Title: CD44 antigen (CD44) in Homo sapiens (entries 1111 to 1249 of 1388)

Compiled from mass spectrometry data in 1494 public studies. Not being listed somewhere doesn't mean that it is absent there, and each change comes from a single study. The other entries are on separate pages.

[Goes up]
ATPAF1, ATPAF2 and FMC1 triple knockout vs wild type [mitoplasts from human HEK293 cells]: 2.1-fold (n=2)
MG132 (from 2 h after infection) vs no MG132, in vaccinia virus infection at 12 h [human HFFF-TERT fibroblasts]: 1.3-fold (n=3)
sodium butyrate plus IL-5 (5 days) vs undifferentiated [human HL-60 clone 15 cells]: 1.6-fold (n=4)
day 7 vs day 0 of differentiation [human imBMEP-A immortalized bone marrow erythroid progenitor cells]: 3.4-fold (n=8)
induced hepatocytes vs iPSCs, both control [induced hepatocytes differentiated from human iPSCs in culture vs human induced pluripotent stem cells]: 2.6-fold (n=5)
day 60 vs day 5 of maturation, wild type [human iPSC-derived cardiomyocytes]: 8.7-fold (n=3)
day 60 vs day 5 of maturation, cTnC D65A mutant [human iPSC-derived cardiomyocytes]: 16-fold (n=3)
iPSC-derived endothelial cells (day 21) vs undifferentiated iPSCs [human iPSC-derived endothelial cells vs human induced pluripotent stem cells]: 58-fold (n=3)
passage 0 vs day 17 of differentiation [human induced pluripotent stem cells differentiated into keratinocytes in culture]: 4.1-fold (n=5)
IFNγ plus LPS (48 h) vs untreated [macrophages differentiated from human induced pluripotent stem cells]: 5.8-fold (n=3)
IFNγ plus LPS vs IL-4 (48 h) [macrophages differentiated from human induced pluripotent stem cells]: 5.1-fold (n=3)
LPS (24 h) vs unstimulated [human iPSC-derived macrophages (KOLF2 line) differentiated in culture]: 1.7-fold (n=3)
LPS (100 ng/ml, 24 h) vs untreated [human iPSC-derived microglia from healthy control lines]: 3.1-fold (n=2, technical repeats)
1000 nM PTN vs untreated [human iPSC-derived microglia-like cells]: 2.6-fold (n=4)
day 21 of differentiation vs day 0 iPSCs [human Ff-I01 iPSCs differentiated into hepatocyte-like cells in 2D culture]: 5-fold (n=3)
CTL019 CAR-T cells (3 days) vs no CAR-T cells, non-targeting control [human JeKo-1 mantle cell lymphoma cells with CRISPR activation]: 2-fold (n=3)
chronic BRAF-inhibitor resistant vs parental, both DMSO-treated [human K029A melanoma cells]: 1.7-fold (n=3)
G2 phase vs G1 phase [human K562 cells separated by centrifugal elutriation]: 1.4-fold (n=3)
PMA vs untreated, in SNORD98-inactivated cells [human K562 cells with SNORD98 gene inactivated]: 21-fold (n=4)
PMA vs untreated, in SNORD91A-inactivated cells [human K562 cells with SNORD91A gene inactivated]: 30-fold (n=4)
CDS2 knockout vs control sgRNA [human K562 leukemia cells]: 3.2-fold (n=4)
MYLIP knockdown vs non-targeting control [lysosomes isolated by Lyso-IP from human K562 CRISPRi cells (total lysosomal extract)]: 1.4-fold (n=3)
ATP6V1E1 knockdown vs non-targeting control [lysosomes isolated by Lyso-IP from human K562 CRISPRi cells (total lysosomal extract)]: 2.1-fold (n=3)
imatinib-resistant ImR vs parental K562, both drug-free [human K562 chronic myeloid leukemia cells and their imatinib-resistant derivative ImR]: 3.6-fold (n=4)
polyomavirus BK nephropathy vs stable graft function control [formalin-fixed paraffin-embedded kidney transplant biopsies from patients]: quantified only in BK nephropathy (n=5, technical repeats)
lymphocyte-rich hepatocellular carcinoma vs adjacent normal tissue [formalin-fixed paraffin-embedded liver tissue from patients with hepatocellular carcinoma]: 1.6-fold (n=13)
severe alcohol-related hepatitis vs healthy liver [RIPA-soluble protein fraction of human liver tissue]: 2.3-fold (n=11)
severe alcohol-related hepatitis vs alcohol-related cirrhosis [RIPA-soluble protein fraction of human liver tissue]: 2.1-fold (n=12)
autoimmune hepatitis vs metabolic dysfunction-associated steatotic liver disease [liver tissue of adults]: 1.7-fold (n=15)
CL1-5 cell line vs CL1-0 cell line [membrane proteins from human lung adenocarcinoma cell lines]: quantified only in CL1-5 (n=3)
squamous cell carcinoma vs adenocarcinoma [early-stage non-small cell lung cancer tumours]: 2.3-fold (n=32)
classical Hodgkin lymphoma cells vs germinal centre B cells [laser-microdissected cells from FFPE lymph node tissue of a patient with composite lymphoma]: 2.3-fold (n=4, technical repeats)
classical Hodgkin lymphoma cells vs small lymphocytic lymphoma cells [laser-microdissected cells from FFPE lymph node tissue of a patient with composite lymphoma]: 3.1-fold (n=4, technical repeats)
M1 macrophages vs monocytes [monocyte-derived myeloid cells from healthy human blood donors vs monocytes from healthy human blood donors]: 2.8-fold (n=3)
M2 macrophages vs monocytes [monocyte-derived myeloid cells from healthy human blood donors vs monocytes from healthy human blood donors]: 2.3-fold (n=3)
co-culture with neural progenitor cells vs spheroids alone [human MCF-7 breast cancer cells FACS-sorted from 3D spheroids]: 2.4-fold (n=4)
long-term estrogen-deprived (LTED) vs parental, both serum-starved and unstimulated [human MCF7 breast cancer cells]: 1.8-fold (n=3)
long-term estrogen-deprived (LTED) cells in their own estrogen-free medium vs parental cells in normal medium [human MCF7 breast cancer cells]: 2.3-fold (n=3)
long-term estrogen deprivation vs parental regular medium [human MCF7 breast cancer cells]: 2-fold (n=3)
MDA-MB-231 triple-negative breast cancer cells vs non-tumorigenic MCF-10A cells [human MDA-MB-231 breast cancer cells vs human MCF-10A breast epithelial cells]: 1.5-fold (n=9)
wild-type FLI1 overexpression vs empty vector [human MEG-01 megakaryoblastic cells]: 1.7-fold (n=4)
PMA vs untreated [human MO3.13 oligodendroglial cell line]: 2.4-fold (n=3)
M1 polarization (LPS + IFN-gamma) vs M2 polarization (IL-4 + IL-13) [in vitro polarized macrophages derived from blood monocytes of healthy donors]: 1.5-fold (n=3)
CAF-induced MDSC vs immature dendritic cells [monocyte-derived myeloid cells from healthy human blood donors]: 1.6-fold (n=3)
ALKAL2 (24 h) vs untreated [human NB1 neuroblastoma cells]: 2-fold (n=2)
TGF-beta (24 h) vs unstimulated [human NCI-H1975 lung carcinoma cells]: 1.5-fold (n=3)
EZH2 inhibitor vs DMSO [human OCI-Ly18 diffuse large B cell lymphoma cells]: 2.5-fold (n=4)
DOT1L inhibitor plus EZH2 inhibitor vs DMSO [human OCI-Ly18 diffuse large B cell lymphoma cells]: 5.3-fold (n=4)
radioresistant OE33R vs parental radiosensitive OE33P [human OE33 oesophageal adenocarcinoma cells]: 2.2-fold (n=4)
doxycycline-induced CDS2 knockout vs DMSO vehicle [human OMM2.5 uveal melanoma cells expressing Cas9 with a doxycycline-inducible CDS2 sgRNA]: 2-fold (n=3)
wheldone (1 µM, 24 h) vs DMSO [human OVCAR3 ovarian cancer cells]: 1.9-fold (n=3)
pancreatic ductal adenocarcinoma vs normal [formalin-fixed paraffin-embedded pancreas tissue from people]: 2-fold (n=9)
500 nM brequinar (7 days) vs DMSO [human PaTu-8902 pancreatic cancer cells]: 2.3-fold (n=3)
5 uM brequinar (7 days) vs DMSO [human PaTu-8902 pancreatic cancer cells]: 2.2-fold (n=3)
PC3 prostate cancer cells vs benign RWPE-1 cells, both in MEM [human PC3 prostate cancer cells vs human RWPE-1 benign prostate epithelial cells]: 1.9-fold (n=3)
doxycycline-induced EWSR1-FLI1 knockdown vs untreated [human RD-ES Ewing sarcoma cells with doxycycline-inducible EWSR1-FLI1 shRNA]: 3.7-fold (n=3)
12 h after enzymatic dissociation vs undissociated monolayer [human induced pluripotent stem cell-derived retinal pigment epithelium monolayers]: 1.8-fold (n=3)
48 h after enzymatic dissociation vs undissociated monolayer [human induced pluripotent stem cell-derived retinal pigment epithelium monolayers]: 2.3-fold (n=3)
10 µM TBBPA vs DMSO (8 days) [in vitro differentiated human SGBS adipocytes]: 1.9-fold (n=4)
FT671 vs DMSO, undifferentiated [human SH-SY5Y neuroblastoma cells]: 2.1-fold (n=3)
semantic dementia vs non-demented controls [laser-microdissected grey matter of temporal cortex from human post-mortem brain]: 5.5-fold (n=22)
early-onset Alzheimer's disease vs age-matched cognitively unimpaired younger controls [post-mortem middle temporal lobe grey matter from human donors]: 5-fold (n=11)
late-onset Alzheimer's disease vs age-matched cognitively unimpaired older controls [post-mortem middle temporal lobe grey matter from human donors]: 3.7-fold (n=31)
LPS (100 ng/ml, 24 h) vs untreated [human THP-1 monocytic cells]: 3.9-fold (n=3)
LPS (100 ng/ml, 8 h) vs unstimulated [PMA-differentiated human THP-1 cells expressing dCas9-KRAB (CRISPRi)]: 2.1-fold (n=6)
TNF plus cycloheximide (4 h) vs before treatment [culture supernatant of human THP-1 cells]: 5.4-fold (n=4)
LPS + IFNγ (48 h) vs PBS control [PMA-differentiated human THP-1 macrophages]: 5.4-fold (n=4)
PMA-differentiated M0 macrophages vs undifferentiated THP-1 monocytes [PMA-differentiated human THP-1 macrophages vs human THP-1 cells]: 7.2-fold (n=3)
BAP1 overexpression vs control [trophoblast organoids derived from human trophoblast stem cells]: 2-fold (n=3)
squamous cell carcinoma vs basal cell carcinoma [tumour interstitial fluid from human skin tumour biopsies]: 2.3-fold (n=7)
CPSF6 knockdown vs non-silencing control, both at 39 °C [human U-2 OS osteosarcoma cells]: 1.6-fold (n=4)
TNF plus Smac mimetic plus IDN-6556 (3 h) vs untreated [culture supernatant of human U937 cells]: 2.8-fold (n=4)
prostratin vs untreated [human U937 promonocytic cells]: 1.4-fold (n=3)
TBXT-inhibiting DARPin D4 vs control DARPin E3_5, both with non-targeting sgRNA [human UM-Chor1 chordoma cells expressing Cas9]: 2.2-fold (n=3)
TBXT-inhibiting DARPin D4 vs control DARPin E3_5, both with IGFBP3 knockout [human UM-Chor1 chordoma cells expressing Cas9]: 1.9-fold (n=3)
reconditioning with whole blood vs decellularized [tissue-engineered human veins]: 1.5-fold (n=15)
April vs December sampling [0.2 µm-filtered soluble fraction of 24-h composite wastewater from the inlets of 10 wastewater treatment plants in Catalonia]: 2-fold (n=10)
aging vs control [human WI-38 fibroblast cells]: 1.7-fold

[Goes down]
22Rv1 prostate cancer cells vs benign RWPE-1 cells, both in MEM [human 22Rv1 prostate cancer cells vs human RWPE-1 benign prostate epithelial cells]: 4.9-fold (n=3)
PTGES3 CRISPRi knockdown vs control sgRNA [human 22Rv1 prostate cancer cells expressing CRISPRi]: quantified only in sgCTRL (n=3)
thalidomide-degrader-resistant vs parental [human A1847 ovarian cancer cells]: 2.2-fold (n=4)
actinomycin D + nutlin-3a vs untreated [human A549 lung carcinoma cells (lysate)]: 1.7-fold (n=3)
dexamethasone (1 µM, 48 h) vs untreated [human A549 lung adenocarcinoma cells]: 1.7-fold (n=4)
adrenocortical tumour vs normal adrenal tissue [adrenal gland tissue from children]: 3.2-fold (n=32)
EBV infection (4 days) vs uninfected [primary B cells isolated from human peripheral blood and cultured]: 1.7-fold (n=3)
EBV infection (7 days) vs uninfected [primary B cells isolated from human peripheral blood and cultured]: 1.5-fold (n=3)
MIS-C fully recovered vs MIS-C acute stage [blood plasma of children]: 1.8-fold (n=8)
adipogenic differentiation (14 days) vs undifferentiated [human bone marrow-derived mesenchymal stromal cells expanded in culture]: 1.9-fold (n=5)
CD44 siRNA knockdown vs control [human BT-20 breast cancer cells]: 1.6-fold (n=3)
SARS-CoV-2 infection (24 h) vs mock [human Calu-3 cells]: 1.3-fold (n=3)
IFNα2a vs untreated [cell surface-enriched proteins from primary human CD14+ monocytes cultured overnight]: 1.4-fold (n=5)
1% blood spike-in vs no blood [cerebrospinal fluid from human donors]: 7.4-fold (n=4)
wild-type anastellin (30 µM, 24 h) vs untreated [conditioned basal media from primary human coronary artery smooth muscle cells]: 2.4-fold (n=3)
L37AY40A mutant anastellin (30 µM, 24 h) vs untreated [conditioned basal media from primary human coronary artery smooth muscle cells]: 1.6-fold (n=3)
covalent PIN1 inhibitor CL71 vs DMSO [cultured human cells]: 1.3-fold (n=2)
14 days of differentiation (PBS) vs undifferentiated [human neural stem cells differentiated in culture for 14 days vs human neural stem cells in culture]: 3.7-fold (n=3)
30 days of differentiation vs undifferentiated stem cells [human neocortex-derived neuroepithelial stem cell cultures]: 2.5-fold (n=3)
60 days of differentiation vs undifferentiated stem cells [human neocortex-derived neuroepithelial stem cell cultures]: 1.8-fold (n=3)
90 days of differentiation vs undifferentiated stem cells [human neocortex-derived neuroepithelial stem cell cultures]: 2.8-fold (n=3)
rosiglitazone vs solvent control [adipocytes differentiated in culture from stromal vascular fraction cells of human subcutaneous adipose tissue]: 2.1-fold (n=7)
leakage vs no leakage on postoperative day 2 [postoperative abdominal drain fluid of patients after gastrointestinal surgery, postoperative day 2]: 1.7-fold (n=14)
leakage vs no leakage on postoperative day 4 [postoperative abdominal drain fluid of patients after gastrointestinal surgery, postoperative day 4]: 1.9-fold (n=8)
toxic epidermal necrolysis vs healthy skin [pan-cytokeratin-positive keratinocytes laser-microdissected from FFPE skin biopsies of people]: 1.6-fold (n=5)
STIL vs FOXJ1-negative epithelium [laser-microdissected epithelial cells from human fallopian tube lesions and high-grade serous carcinoma]: 2.4-fold (n=8)
invasive carcinoma vs FOXJ1-negative epithelium [laser-microdissected epithelial cells from human fallopian tube lesions and high-grade serous carcinoma]: 4.2-fold (n=6)
colorectal cancer vs no lesion [stool from people with a positive fecal immunochemical test]: 1.8-fold (n=46)
5 µM FRB56 vs untreated [patient-derived GNS166 glioma stem cells cultured as adherent neural stem cell cultures]: 2.4-fold (n=4)
hydrocortisone (2.75 µM, 48 h) vs vehicle [human H1944 lung adenocarcinoma cells grown after hormone deprivation]: 1.7-fold (n=3)
BRG1 knockout after 8 months vs early time point [human HCT116 colorectal cancer cells]: 2.3-fold (n=2)
CSC-enriched spheroids in serum-free 3D culture vs adherent parental cells in serum-containing medium [human HCT116 colorectal cancer cells]: 3.1-fold (n=3)
5 µM chlordecone vs DMSO vehicle (24 h) [differentiated human HepaRG cells]: 1.8-fold (n=3)
serum-free substitute vs fetal bovine serum at seeding, 2 weeks culture [3D spheroids of primary human hepatocytes]: quantified only in FBS week 2 (n=4)
fludarabine-resistant vs sensitive cells, both with DMSO [human HG-3 chronic lymphocytic leukaemia cells, fludarabine-resistance model 3 (doubling exposure)]: 1.5-fold (n=4)
venetoclax-azacitidine resistant subline vs parental [human HL-60 acute myeloid leukemia cells]: 1.5-fold (n=4)
CD44 siRNA knockdown vs control [human Hs578T breast cancer cells]: 1.9-fold (n=3)
iPSC 201B7 vs parental dermal fibroblasts [human induced pluripotent stem cells 201B7 vs human dermal fibroblasts HDF1388 in culture]: 220-fold (n=3)
day 3 of neuronal differentiation vs undifferentiated iPSCs [human KOLF2.1J iPSCs differentiated into neurons in culture]: quantified only in day 0 (n=5)
day 9 of differentiation vs day 0 iPSCs [human Ff-I01 iPSCs differentiated into hepatocyte-like cells in 2D culture]: 3-fold (n=3)
day 11 of differentiation vs day 0 iPSCs [human Ff-I01 iPSCs differentiated into hepatocyte-like cells in 2D culture]: 2-fold (n=3)
basal-out suspension culture vs Matrigel culture, both in differentiation medium for 6 days [human jejunal enteroids derived from adult stem cells]: 4.6-fold (n=4)
apical-out suspension culture vs Matrigel culture, both in differentiation medium for 6 days [human jejunal enteroids derived from adult stem cells]: 11-fold (n=4)
LIN28A shRNA knockdown vs scrambled shRNA [human imatinib-resistant ImR K562 cells transduced with shRNA]: 1.4-fold (n=3)
differentiation day 2 (48 h) vs proliferating myoblasts (day -1) [immortalized human KM155C25 skeletal muscle satellite cells]: 1.5-fold (n=3)
differentiation day 3 (72 h) vs proliferating myoblasts (day -1) [immortalized human KM155C25 skeletal muscle satellite cells]: 1.9-fold (n=3)
differentiation day 4 (96 h) vs proliferating myoblasts (day -1) [immortalized human KM155C25 skeletal muscle satellite cells]: 2.2-fold (n=3)
LNCaP prostate cancer cells vs benign RWPE-1 cells, both in MEM [human LNCaP prostate cancer cells vs human RWPE-1 benign prostate epithelial cells]: quantified only in RWPE-1 MEM (n=3)
lung adenocarcinoma vs squamous cell carcinoma [formalin-fixed paraffin-embedded non-small cell lung cancer tissue]: 1.6-fold (n=14)
transformed M1B26 cells vs MCF10A cells [FACS-sorted green-labelled human M1B26 cells (transformed MCF10A derivative) vs FACS-sorted red-labelled human MCF10A breast epithelial cells]: 1.6-fold (n=5)
M2a vs M1 polarization, both in 2D culture [human macrophages cultured on type I collagen]: 2.3-fold (n=2)
miR-200c knockout vs wild type, both treated with 5 µM doxorubicin for 6 h [human MCF7 breast cancer cells]: 2.7-fold (n=3)
STARD7 shRNA knockdown vs control shRNA [human MCF7 breast cancer cells]: 1.5-fold (n=3)
tamoxifen-resistant (TAMR) vs parental, both serum-starved and unstimulated [human MCF7 breast cancer cells]: 3.6-fold (n=3)
tamoxifen-resistant (TAMR) cells with 4-hydroxytamoxifen vs parental cells in normal medium [human MCF7 breast cancer cells]: 3-fold (n=3)
CD44 siRNA knockdown vs control [human MDA-MB-231 breast cancer cells]: 1.7-fold (n=3)
CD44 siRNA knockdown vs control [human MDA-MB-468 breast cancer cells]: 1.9-fold (n=3)
dexamethasone plus spironolactone 10 µM vs solvent control [human MM1.S multiple myeloma cells]: 1.6-fold (n=4)
100 nM crenolanib vs DMSO control [human MOLM-14 acute myeloid leukemia cells]: 1.5-fold (n=3)
100 nM crenolanib vs DMSO control [extracellular vesicles secreted by human MOLM-14 acute myeloid leukemia cells]: 1.6-fold (n=3)
10 nM crenolanib plus 50 nM HPI-1 vs DMSO control [extracellular vesicles secreted by human MOLM-14 acute myeloid leukemia cells]: 1.5-fold (n=3)